Sus scrofa L3HYPDH (trans-L-3-hydroxyproline dehydratase) [A0A286ZTS1]

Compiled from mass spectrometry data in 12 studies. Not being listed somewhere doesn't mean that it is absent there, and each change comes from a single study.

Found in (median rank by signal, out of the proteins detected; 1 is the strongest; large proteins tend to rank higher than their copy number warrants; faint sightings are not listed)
* skeletal muscle; rank 960 of 3000 (1 study)
* kidney; rank 1100 of 3300 (1 study)
* pituitary gland; rank 1900 of 6400 (1 study)
* heart left ventricle; rank 1800 of 3500 (1 study)
* lung; rank 2400 of 6100 (1 study)
* heart; rank 1500 of 2400 (1 study)
* caudate nucleus; rank 2600 of 5100 (1 study)
* liver; rank 2700 of 5600 (1 study)
* cerebral cortex; rank 2700 of 4600 (1 study)
* longissimus dorsi muscle; rank 2800 of 5100 (1 study)
* pancreas; rank 3400 of 6500 (2 studies, 3000 to 3700)
* lung; rank 3000 of 4600 (1 study)

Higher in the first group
* longissimus dorsi muscle of large-body Lijiang pigs | 6 months vs 0 months old, large-body Lijiang pigs | 2x (n=3)
* longissimus dorsi muscle of small-body Lijiang pigs | 6 months vs 0 months old, small-body Lijiang pigs | 2.2x (n=3)

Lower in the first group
* skeletal muscle (tibialis cranialis) of 3.5-month-old pigs | Duchenne muscular dystrophy model (DMD exon 52 deletion) vs wild type | 2x (n=3)